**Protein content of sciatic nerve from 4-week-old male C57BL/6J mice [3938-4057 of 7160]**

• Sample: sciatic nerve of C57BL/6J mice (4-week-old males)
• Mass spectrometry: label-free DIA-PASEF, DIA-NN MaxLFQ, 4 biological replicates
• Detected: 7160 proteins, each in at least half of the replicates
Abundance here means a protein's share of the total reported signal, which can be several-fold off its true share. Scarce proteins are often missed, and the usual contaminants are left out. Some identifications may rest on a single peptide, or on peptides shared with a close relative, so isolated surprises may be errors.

3938. Commd6 – COMM domain-containing protein 6; 17 ppm
3939. Cherp – Calcium homeostasis endoplasmic reticulum protein; 17 ppm
3940. Eif2b1 – Translation initiation factor eIF2B subunit alpha; 17 ppm
3941. Rhbdf1 – Inactive rhomboid protein 1; 17 ppm
3942. Mtmr12 – Myotubularin-related protein 12; 17 ppm
3943. Syt5 – Synaptotagmin-5; 17 ppm
3944. Clpb – Mitochondrial disaggregase; 17 ppm
3945. Taok3 – Serine/threonine-protein kinase TAO3; 17 ppm
3946. Erbb2 – Receptor tyrosine-protein kinase erbB-2; 17 ppm
3947. Ubr3 – E3 ubiquitin-protein ligase UBR3; 17 ppm
3948. Nup54 – Nuclear pore complex protein Nup54; 17 ppm
3949. Arhgdib – Rho GDP-dissociation inhibitor 2; 17 ppm
3950. Rhot2 – Mitochondrial Rho GTPase 2; 17 ppm
3951. Ccdc127 – Coiled-coil domain-containing protein 127; 17 ppm
3952. Pcif1 – mRNA (2'-O-methyladenosine-N(6)-)-methyltransferase; 17 ppm
3953. Ubqln1 – Ubiquilin-1; 17 ppm
3954. Mcur1 – Mitochondrial calcium uniporter regulator 1; 17 ppm
3955. Mvb12b – Multivesicular body subunit 12B; 17 ppm
3956. Uqcc2 – Ubiquinol-cytochrome c reductase complex assembly factor 2; 17 ppm
3957. Cnst – Consortin; 17 ppm
3958. Nrm – Nurim; 17 ppm
3959. Usp6nl – USP6 N-terminal-like protein; 17 ppm
3960. Cep97 – Centrosomal protein of 97 kDa; 17 ppm
3961. Ptprs – Receptor-type tyrosine-protein phosphatase S; 17 ppm
3962. Tmem120a – Transmembrane protein 120A; 17 ppm
3963. Ndufb1 – NADH dehydrogenase [ubiquinone] 1 beta subcomplex subunit 1; 17 ppm
3964. Cap2 – Adenylyl cyclase-associated protein 2; 17 ppm
3965. Sh3kbp1 – SH3 domain-containing kinase-binding protein 1; 17 ppm
3966. Kifap3 – Kinesin-associated protein 3; 17 ppm
3967. Zcchc24 – Zinc finger CCHC domain-containing protein 24; 17 ppm
3968. Gtf2b – Transcription initiation factor IIB; 17 ppm
3969. Trim25 – E3 ubiquitin/ISG15 ligase TRIM25; 17 ppm
3970. Vwa7 – von Willebrand factor A domain-containing protein 7; 17 ppm
3971. Vrk1 – Serine/threonine-protein kinase VRK1; 17 ppm
3972. Vamp7 – Vesicle-associated membrane protein 7; 17 ppm
3973. Pex3 – Peroxisomal biogenesis factor 3; 17 ppm
3974. Gprc5b – G-protein coupled receptor family C group 5 member B; 17 ppm
3975. Gskip – GSK3B-interacting protein; 17 ppm
3976. Kiaa1328 – Protein hinderin; 16 ppm
3977. Tap2 – Antigen peptide transporter 2; 16 ppm
3978. Myl2 – Myosin regulatory light chain 2, ventricular/cardiac muscle isoform; 16 ppm, found in 3 of 4
3979. Gfer – FAD-linked sulfhydryl oxidase ALR; 16 ppm
3980. Pag1 – Phosphoprotein associated with glycosphingolipid-enriched microdomains 1; 16 ppm
3981. Srrm1 – Serine/arginine repetitive matrix protein 1; 16 ppm
3982. Hddc2 – 5'-deoxynucleotidase HDDC2; 16 ppm
3983. Acbd6 – Acyl-CoA-binding domain-containing protein 6; 16 ppm
3984. Stag1 – Cohesin subunit SA-1; 16 ppm
3985. Lama3 – Laminin subunit alpha-3; 16 ppm
3986. Psmg2 – Proteasome assembly chaperone 2; 16 ppm
3987. Dapk3 – Death-associated protein kinase 3; 16 ppm
3988. Arhgap6 – Rho GTPase-activating protein 6; 16 ppm
3989. Syt2 – Synaptotagmin-2; 16 ppm
3990. Sel1l – Protein sel-1 homolog 1; 16 ppm
3991. Dhx36 – ATP-dependent DNA/RNA helicase DHX36; 16 ppm
3992. Gtf2a2 – Transcription initiation factor IIA subunit 2; 16 ppm
3993. Higd1a – HIG1 domain family member 1A, mitochondrial; 16 ppm
3994. Mapkapk2 – MAP kinase-activated protein kinase 2; 16 ppm
3995. Rnf213 – E3 ubiquitin-protein ligase RNF213; 16 ppm
3996. Mrpl58 – Large ribosomal subunit protein mL62; 16 ppm
3997. Sik2 – Serine/threonine-protein kinase SIK2; 16 ppm
3998. Prodh – Proline dehydrogenase 1, mitochondrial; 16 ppm
3999. Syne1 – Nesprin-1; 16 ppm
4000. Akap13 – A-kinase anchor protein 13; 16 ppm
4001. Arhgef2 – Rho guanine nucleotide exchange factor 2; 16 ppm
4002. Scly – Selenocysteine lyase; 16 ppm
4003. Tgfbr3 – Transforming growth factor beta receptor type 3; 16 ppm
4004. Dop1a – Protein DOP1A; 16 ppm
4005. Htt – Huntingtin; 16 ppm
4006. Golga5 – Golgin subfamily A member 5; 16 ppm
4007. Pdpn – Podoplanin; 16 ppm
4008. Cluh – Clustered mitochondria protein homolog; 16 ppm
4009. Cers4 – Ceramide synthase 4; 16 ppm
4010. Tmem214 – Transmembrane protein 214; 16 ppm
4011. Sacs – Sacsin; 16 ppm
4012. Mrpl9 – Large ribosomal subunit protein bL9m; 16 ppm
4013. Pdcl3 – Phosducin-like protein 3; 16 ppm
4014. Pdlim2 – PDZ and LIM domain protein 2; 16 ppm
4015. Dcxr – L-xylulose reductase; 16 ppm
4016. Rnf181 – E3 ubiquitin-protein ligase RNF181; 16 ppm
4017. Spon2 – Spondin-2; 16 ppm
4018. Hykk – Hydroxylysine kinase; 16 ppm
4019. Osbpl5/Osbpl8 – Oxysterol-binding protein-related protein 5; 16 ppm
4020. Rcsd1 – CapZ-interacting protein; 16 ppm
4021. Esam – Endothelial cell-selective adhesion molecule; 16 ppm
4022. Mapk8ip1 – C-Jun-amino-terminal kinase-interacting protein 1; 16 ppm
4023. Fyco1 – FYVE and coiled-coil domain-containing protein 1; 16 ppm
4024. Osbpl11 – Oxysterol-binding protein-related protein 11; 16 ppm
4025. Sf3b4 – Splicing factor 3B subunit 4; 16 ppm
4026. Ilkap – Integrin-linked kinase-associated serine/threonine phosphatase 2C; 16 ppm
4027. Casp6 – Caspase-6; 16 ppm
4028. Eepd1 – Endonuclease/exonuclease/phosphatase family domain-containing protein 1; 16 ppm
4029. Lamtor5 – Ragulator complex protein LAMTOR5; 16 ppm
4030. Abhd10 – Palmitoyl-protein thioesterase ABHD10, mitochondrial; 16 ppm
4031. Vmp1 – Vacuole membrane protein 1; 16 ppm
4032. Isoc2a – Isochorismatase domain-containing protein 2A; 16 ppm
4033. Ankh – Mineralization regulator ANKH; 16 ppm
4034. Csnk1g2/Csnk1g3 – Casein kinase I isoform gamma-2; 16 ppm
4035. Luc7l3 – Luc7-like protein 3; 16 ppm
4036. Lrrc75a – Leucine-rich repeat-containing protein 75A; 16 ppm
4037. Katnb1 – Katanin p80 WD40 repeat-containing subunit B1; 16 ppm
4038. Tmem245 – Transmembrane protein 245; 16 ppm
4039. Shc1 – SHC-transforming protein 1; 16 ppm
4040. Rasip1 – Ras-interacting protein 1; 16 ppm
4041. Nfkb2 – Nuclear factor NF-kappa-B p100 subunit; 16 ppm
4042. Arhgap19 – Rho GTPase-activating protein 19; 16 ppm
4043. Mical3 – [F-actin]-monooxygenase MICAL3; 16 ppm
4044. Pals1 – Protein PALS1; 16 ppm
4045. Washc3 – WASH complex subunit 3; 16 ppm
4046. Pnn – Pinin; 16 ppm
4047. Znf512 – Zinc finger protein 512; 16 ppm
4048. Bad – Bcl2-associated agonist of cell death; 16 ppm
4049. Dus3l – tRNA-dihydrouridine(47) synthase [NAD(P)(+)]-like; 16 ppm
4050. Ralgapb – Ral GTPase-activating protein subunit beta; 16 ppm
4051. Nudt7 – Peroxisomal coenzyme A diphosphatase NUDT7; 16 ppm
4052. Yme1l1 – ATP-dependent zinc metalloprotease YME1L1; 16 ppm
4053. Brsk1 – Serine/threonine-protein kinase BRSK1; 16 ppm
4054. Syt1 – Synaptotagmin-1; 16 ppm
4055. Fer – Tyrosine-protein kinase Fer; 16 ppm
4056. Adnp – Activity-dependent neuroprotector homeobox protein; 16 ppm
4057. Tars3 – Threonine--tRNA ligase 2, cytoplasmic; 16 ppm